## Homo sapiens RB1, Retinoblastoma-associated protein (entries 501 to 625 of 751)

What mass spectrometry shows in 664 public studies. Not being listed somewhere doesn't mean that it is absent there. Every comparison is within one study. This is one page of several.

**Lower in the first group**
• proliferative early-passage human IMR90 lung fibroblasts | DMAG-17 (3 days) vs untreated | 1.7x (n=3)
• proliferative early-passage human IMR90 lung fibroblasts | serum starvation (0.01% FBS, 1 day) vs complete medium | 2.8x (n=3)
• proliferative early-passage human IMR90 lung fibroblasts | hydrogen peroxide (2 h, lysed 24 h later) vs untreated | 1.8x (n=3)
• human IMR90 lung fibroblasts | replicative senescence vs proliferative cells | 1.8x (n=4)
• decellularized extracellular matrix deposited by iPSC-derived cardiac fibroblasts | pro-fibrotic conditions (no bFGF, higher seeding density) vs control (bFGF) | 2.5x (n=3)
• human induced pluripotent stem cells differentiated into keratinocytes in culture | day 17 of differentiation vs day 0 | 1.5x (n=5)
• human KOLF2.1J iPSCs differentiated into neurons in culture | day 10 of neuronal differentiation vs undifferentiated iPSCs | 2.2x (n=5)
• human KOLF2.1J iPSCs differentiated into neurons in culture | day 14 of neuronal differentiation vs undifferentiated iPSCs | 2.8x (n=5)
• human KOLF2.1J iPSCs differentiated into neurons in culture | day 21 of neuronal differentiation vs undifferentiated iPSCs | 3.5x (n=5)
• human KOLF2.1J iPSCs differentiated into neurons in culture | day 28 of neuronal differentiation vs undifferentiated iPSCs | 3.6x (n=5)
• human NGN3-inducible iPSC-derived neurons (NGN3m line) differentiated in culture | day 5 vs day 3 of doxycycline-induced NGN3 differentiation | 2.7x (n=3)
• human Ff-I01 iPSCs differentiated into hepatocyte-like cells in 2D culture | day 7 of differentiation vs day 0 iPSCs | 1.4x (n=3)
• human Ff-I01 iPSCs differentiated into hepatocyte-like cells in 2D culture | day 9 of differentiation vs day 0 iPSCs | 1.4x (n=3)
• human Ff-I01 iPSCs differentiated into hepatocyte-like cells in 2D culture | day 11 of differentiation vs day 0 iPSCs | 1.5x (n=3)
• human Ff-I01 iPSCs differentiated into hepatocyte-like cells in 2D culture | day 13 of differentiation vs day 0 iPSCs | 1.5x (n=3)
• human Ff-I01 iPSCs differentiated into hepatocyte-like cells in 2D culture | day 17 of differentiation vs day 0 iPSCs | 2.1x (n=2)
• immortalized human KM155C25 skeletal muscle satellite cells | differentiation day 1 (24 h) vs proliferating myoblasts (day -1) | 1.9x (n=3)
• immortalized human KM155C25 skeletal muscle satellite cells | differentiation day 2 (48 h) vs proliferating myoblasts (day -1) | 2x (n=3)
• immortalized human KM155C25 skeletal muscle satellite cells | differentiation day 3 (72 h) vs proliferating myoblasts (day -1) | 2x (n=3)
• immortalized human KM155C25 skeletal muscle satellite cells | differentiation day 4 (96 h) vs proliferating myoblasts (day -1) | 2.1x (n=3)
• human LM3 hepatocellular carcinoma cells | MALAT1 knockdown vs negative control | quantified only in control (n=3)
• human LNCaP cells grown in charcoal-stripped serum medium | 10 nM R1881 vs ethanol vehicle | 1.8x (n=3)
• human LNCaP cells | compound T (48 h) vs DMSO | 2.8x (n=3)
• human LUHMES cells differentiated towards neurons in culture | day 15 of differentiation vs day 0, wild type | 1.9x (n=3)
• human MDA-MB-231 breast cancer cells | palbociclib (7 days) vs DMSO, in serum-containing medium | 2.2x (n=2)
• human MDA-MB-231 breast cancer cells | palbociclib (7 days) vs DMSO, serum-free medium for the last 24 h | 2.3x (n=3)
• serum-free culture medium of human MDA-MB-231 breast cancer cells | palbociclib (7 days) vs DMSO | 1.7x (n=3)
• Mel-167 circulating melanoma tumor cell line with doxycycline-inducible CTTN shRNA | doxycycline-induced CTTN knockdown vs uninduced | 1.8x (n=3)
• human MM.1S multiple myeloma cells | palbociclib (24 h) vs DMSO | 1.4x (n=2)
• human MOLM-14 acute myeloid leukemia cells | 100 nM crenolanib vs DMSO control | 1.8x (n=3)
• human MOLM-14 acute myeloid leukemia cells | crenolanib plus HPI-1 combination vs DMSO control | 2x (n=3)
• human NB1 neuroblastoma cells | ALKAL2 with lorlatinib vs ALKAL2 alone, 24 h | 1.4x (n=2)
• human OMM2.5 uveal melanoma cells expressing Cas9 with a doxycycline-inducible CDS2 sgRNA | doxycycline-induced CDS2 knockout vs DMSO vehicle | 1.5x (n=3)
• human PANC-1 pancreatic cancer cells | RMC-7977 (24 h) vs DMSO | 1.8x (n=3)
• human PANC-1 pancreatic cancer cells | RMC-7977 (168 h) vs DMSO | 1.6x (n=3)
• human PC3 cells | compound T (48 h) vs DMSO | 2.6x (n=3)
• human PC-3 prostate cancer cells | β-boswellic acid (50 µM, 48 h) vs untreated | 1.9x (n=3)
• human ReNcell neural stem cells differentiated into neurons | day 3 vs day 0 of neuronal induction, 2D culture | 2.3x (n=2)
• human ReNcell neural stem cells differentiated into neurons | day 8 vs day 0 of neuronal induction, 2D culture | 3x (n=2)
• human ReNcell neural stem cells differentiated into neurons | day 18 vs day 0 of neuronal induction, 2D culture | 2.8x (n=2)
• human ReNcell neural stem cells differentiated into neurons | day 3 vs day 0 of neuronal induction, 3D culture | 1.8x (n=2); this study has 2 more such comparisons
• in vitro differentiated human SGBS adipocytes | 10 µM TBBPA vs DMSO (8 days) | 2x (n=4)
• human SH-SY5Y neuroblastoma cells | differentiated vs undifferentiated, wild type | 1.8x (n=3)
• human SH-SY5Y neuroblastoma cells | retinoic acid then retinoic acid plus TPA in 10% FBS for 6 days vs undifferentiated | 2.6x (n=3)
• human SH-SY5Y neuroblastoma cells | retinoic acid then retinoic acid plus TPA in 3% FBS for 6 days vs undifferentiated | 1.9x (n=3)
• human SH-SY5Y neuroblastoma cells | differentiation for 10 days vs undifferentiated, wild type | 3.6x (n=3)
• human SW1222 colorectal cancer cells | acidic pH 6.4 vs pH 7.4, both in hypoxia | 1.5x (n=3)
• human SW620 colorectal adenocarcinoma cells vs human SW480 colorectal adenocarcinoma cells | SW620 vs SW480 cells | 1.4x (n=3)
• in vitro stimulated primary human T cells | chronic vs acute stimulation at day 6 | 1.8x (n=3)
• in vitro stimulated primary human T cells | chronic vs acute stimulation at day 8 | 2.4x (n=3)
• intact dorsal forebrain-enriched telencephalic organoids grown from human H9 embryonic stem cells | day 90 vs day 60 | 1.3x (n=3)
• PMA-differentiated human THP-1 macrophages vs human THP-1 cells | PMA-differentiated M0 macrophages vs undifferentiated THP-1 monocytes | 2.3x (n=3)
• human U2OS osteosarcoma cells | Nutlin-3a (24 h) vs DMSO, in parental cells | 1.6x (n=10)
• human U2OS osteosarcoma cells | Nutlin-3a (24 h) vs DMSO, in RFX7 knock-out cells | 1.8x (n=10)
• primary human umbilical vein endothelial cells (HUVEC) | 1 mM glyoxal (48 h) vs untreated | 1.6x (n=4)
• human VL-17A cells (HepG2 derivative overexpressing alcohol dehydrogenase and CYP2E1) | 100 mM ethanol for 48 h vs untreated | 1.9x (n=5)
• human WI-38 fibroblast cells | aging vs control | 2.8x

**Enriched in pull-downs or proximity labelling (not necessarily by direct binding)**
• anti-FLAG pull-downs from human BT-16 atypical teratoid rhabdoid tumor cells | 3xFLAG-AMBRA1 pull-down vs 3xFLAG alone, both with pevonedistat | 2.1x (n=5)
• BioID streptavidin pull-downs of BirA*-GR from human Flp-In T-REx 293 cells vs streptavidin pull-downs of BirA* control from human Flp-In T-REx 293 cells | BirA*-GR pull-down vs BirA* alone, both with dexamethasone | quantified only in GR Dex (n=2)
• GFP-Trap pull-downs from human HEK-293 T-REx Flp-In cells | GFP-METTL9 pull-down vs GFP alone | quantified only in GFP-METTL9 (n=3)
• streptavidin pull-downs from human HEK293 cells | BirA*Flag-tLT330 pull-down vs BirA*Flag alone | 68x (n=3)
• streptavidin pull-downs from human HEK293 cells | tLT330-BirA*Flag pull-down vs BirA*Flag alone | 13x (n=3)
• Strep affinity pull-downs from human HEK293T cells | TwinStrep-AMPK alpha1 pull-down vs vector control pull-down | 16x (n=3)
• streptavidin pull-downs of biotinylated proteins from human HEK293T cells expressing miniTurbo fusions | MAFG miniTurbo pull-down (DMSO) vs NLS-miniTurbo control | quantified only in MAFG DMSO (n=2)
• streptavidin pull-downs of biotinylated proteins from human HEK293T cells expressing miniTurbo fusions | ZNF746 miniTurbo pull-down (DMSO) vs NLS-miniTurbo control | quantified only in ZNF746 DMSO (n=3)
• Af1521 macrodomain pull-downs from human HEK293T cells expressing YFP-PARP14 vs empty control-bead pull-downs from human HEK293T cells expressing YFP-PARP14 | Af1521 beads vs empty beads, with wild-type PARP14 expressed | quantified only in WT Af1521 (n=5, technical repeats)
• streptavidin pull-downs of biotinylated proteins from live human HEK293T cells expressing APEX2 constructs | APEX2-lamin A fusion vs free APEX2 | 2.2x (n=4)
• nuclear anti-Rb immunoprecipitates from human MCF7 cells vs nuclear anti-IgG immunoprecipitates from human MCF7 cells | Rb IP vs IgG IP, in abemaciclib-treated cells | 51x (n=3)
• nuclear extract pull-downs from human MV4-11 cells expressing doxycycline-induced Menin-GFP | Menin-GFP pull-down vs control agarose beads, VTP-50469 treated cells | quantified only in VTP Menin-GFP (n=3)
• pull-downs from nuclear and chromatin lysates of human THP-1 cells | CDK11 pull-down vs rabbit IgG, OTS964-treated cells | quantified only in CDK11 OTS964 (n=3)
• anti-GFP pull-downs from human U2OS cells | GFP-VPS4a pull-down vs GFP control pull-down | quantified only in VPS4a bait (n=3)
• streptavidin pull-downs from human U2OS Flp-In T-REx cells expressing TurboID fusions, induced with tetracycline for 24 h | TurboID-Δ133p53α pull-down vs TurboID alone | quantified only in Δ133p53α (n=3)
• streptavidin pull-downs from human U2OS Flp-In T-REx cells expressing TurboID fusions, induced with tetracycline for 24 h | TurboID-Δ40p53α pull-down vs TurboID alone | quantified only in Δ40p53α (n=3)

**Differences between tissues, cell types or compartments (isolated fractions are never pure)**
• Homo sapiens CD4+ T cells | nucleus vs cytosol, resting cells | 4.3x higher (n=3)
• Homo sapiens HEK293F cells | nuclear fraction vs cytoplasmic fraction | 2.3x higher (n=4)
• human HEK293T cells expressing cleavable epitope-tagged SEC61b | microsomes vs cell lysate | 1.8x lower (n=3)
• Homo sapiens | HT-29 cells vs iPSCs | 3x higher (n=3)
• Homo sapiens | hiPS cells vs HEK293 cells, both carrying inducible KRAB-dCas9 | 3.9x higher (n=3)
• Homo sapiens | KURAMOCHI vs OVSAHO cells | 4.2x higher (n=6)
• Homo sapiens | KURAMOCHI vs NIHOVCAR3 cells | 2.1x higher (n=6)
• Homo sapiens | KURAMOCHI vs CAOV3 cells | quantified only in KURAMOCHI (n=6)
• human neural stem cells | nucleus vs whole cell input | 2.3x higher (n=4)
• human neural stem cells | nucleus vs cytosol | 3.5x higher (n=4)
• Homo sapiens | hSYN1::dTomato+ neurons vs SOX2::EGFP+ progenitors at day 40 | 2.5x lower (n=3)
• Homo sapiens | hSYN1::dTomato+ neurons vs SOX2::EGFP+ progenitors at day 60 | 2.2x lower (n=3)
• Homo sapiens | hSYN1::dTomato+ neurons vs SOX2::EGFP+ progenitors at day 90 | 2.2x lower (n=3)
• Homo sapiens | hSYN1::dTomato+ neurons vs SOX2::EGFP+ progenitors at day 120 | 2.4x lower (n=3)
• Homo sapiens | RKO cells vs iPSCs | 2.5x higher (n=3)
• Homo sapiens cell surface | RS4;11 B-ALL cells vs EBV B lymphoblastoid cells | 5.1x higher (n=3)

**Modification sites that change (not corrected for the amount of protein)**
• K279 acetylation (P06400): human HAP1 cells | HDAC3 knockout with catalytically inactive HDAC3 vs wild type | 1.4x lower (n=3)
• K289 acetylation (P06400): human HAP1 cells | HDAC3 knockout with catalytically inactive HDAC3 vs wild type | 1.4x lower (n=3)
• K427 acetylation (P06400): human HAP1 cells | HDAC3 knockout with catalytically inactive HDAC3 vs wild type | 1.3x lower (n=3)
• K63 acetylation (P06400): human HAP1 cells | HDAC3 knockout with catalytically inactive HDAC3 vs wild type | 2.2x lower (n=3)
• K640 GlyGly(K) remnant of ubiquitin and ISG15 conjugation (P06400): lipid droplets isolated from oleic acid-treated, Mycobacterium tuberculosis-infected human THP-1 macrophages | ISG15 knockdown vs control | quantified only in Control (n=3)
• K65 acetylation (P06400): human HAP1 cells | HDAC3 knockout with catalytically inactive HDAC3 vs wild type | 1.5x lower (n=3)
• K720 acetylation (P06400): human HAP1 cells | HDAC3 knockout with catalytically inactive HDAC3 vs wild type | 1.5x lower (n=3)
• K873 acetylation (P06400): human JJN3 multiple myeloma cells | KANSL2 knockout vs wild type | 1.6x lower (n=4)
• K925 acetylation (P06400): human JJN3 multiple myeloma cells | KANSL2 knockout vs wild type | 2.4x lower (n=4)
• S249 phosphorylation (P06400): human BL-2 Burkitt lymphoma cells | 30 min anti-IgM stimulation vs unstimulated, both with DMSO solvent | 1.5x lower (n=2)
• S249 phosphorylation (P06400): FACS-sorted erythroid cells from in vitro differentiation of human CD34+ hematopoietic stem and progenitor cells | orthochromatic stage vs polychromatophilic stage | 2.8x lower (n=4)
• S249 phosphorylation (P06400): human NCI-H358 lung cancer cells | MRTX1257 (24 h) vs DMSO | 1.7x lower (n=4)
• S249 phosphorylation (P06400): human RPE1 epithelial cells | DYRK1B-SFB overexpression (doxycycline, 36 h) vs DYRK1B control line | 2.3x lower (n=2)
• S249 phosphorylation (P06400): human pluripotent stem cells differentiating into cerebral organoids | 4 days vs 0 min of differentiation | 1.3x higher (n=4)
• S249 phosphorylation (P06400): human pluripotent stem cells differentiating into cerebral organoids | 8 days vs 0 min of differentiation | 1.3x higher (n=4)
• S249 phosphorylation (P06400): human U251 glioblastoma cells | 10 µM ALGERNON (72 h) vs untreated | 1.8x higher (n=4)
• S360 phosphorylation (P06400): human DLD-1 cells | 10% serum (10 min) vs untreated | 18x lower (n=4)
• S360 phosphorylation (P06400): human ML-1 cells | 10% serum (10 min) vs untreated | 4.6x higher (n=4)
• S37 phosphorylation (P06400): human NCI-H358 lung cancer cells | MRTX1257 (24 h) vs DMSO | 1.6x lower (n=4)
• S37 phosphorylation (P06400): human RPE1 epithelial cells | DYRK1B-SFB overexpression (doxycycline, 36 h) vs DYRK1B control line | 2.1x higher (n=2)
• S37 phosphorylation (P06400): human RPE-1 retinal pigment epithelial cells | DYRK1A(WT)-SFB overexpression vs parental | 1.8x lower (n=4)
• S37 phosphorylation (P06400): human RPE-1 retinal pigment epithelial cells | kinase-dead DYRK1A(K188R)-SFB vs wild-type DYRK1A-SFB overexpression | 1.9x higher (n=4)
• S37 phosphorylation (P06400): differentiated human SGBS adipocytes at day 12 | 2 µM rosiglitazone vs solvent control | 3.2x higher (n=4)
• S608 phosphorylation (P06400): human 59M ovarian cancer cells | CT45 siRNA vs control siRNA, untreated | 1.8x higher (n=4)
• S612 phosphorylation (P06400): human A549 cells | HBSS starvation (1 h) vs fed DMEM | 2.4x higher (n=6)
• S612 phosphorylation (P06400): human Jurkat T cells | activation for 15 min vs unstimulated | 3.6x higher (n=3)
• S612 phosphorylation (P06400): human Jurkat T cells | activation for 6 h vs unstimulated | 8.5x higher (n=3)
• S612 phosphorylation (P06400): human U251 glioblastoma cells carrying doxycycline-inducible shRNA | DYRK1A shRNA vs scramble control, both with doxycycline for 48 h | 2.5x higher (n=4)
• S624 phosphorylation (P06400): human BL-2 Burkitt lymphoma cells | 30 min anti-IgM stimulation vs unstimulated, both with DMSO solvent | 1.7x higher (n=2)
• S624 phosphorylation (P06400): human BT-474 cells | 10% serum (10 min) vs untreated | 1.8x higher (n=4)
• S624 phosphorylation (P06400): human cardiac myocytes (HCM) in culture | 10% serum (10 min) vs untreated | 2.5x higher (n=4)
• S624 phosphorylation (P06400): human DLD-1 cells | 10% serum (10 min) vs untreated | 2.7x higher (n=4)
• S624 phosphorylation (P06400): human HaCaT cells | 10% serum (10 min) vs untreated | 8.7x higher (n=4)
• S624 phosphorylation (P06400): human ML-1 cells | 10% serum (10 min) vs untreated | 2.7x higher (n=4)
• S788 phosphorylation (P06400): FACS-sorted erythroid cells from in vitro differentiation of human CD34+ hematopoietic stem and progenitor cells | orthochromatic stage vs polychromatophilic stage | 13x lower (n=4)
• S788 phosphorylation (P06400): human Jurkat T cells | activation for 6 h vs unstimulated | 2.2x lower (n=3)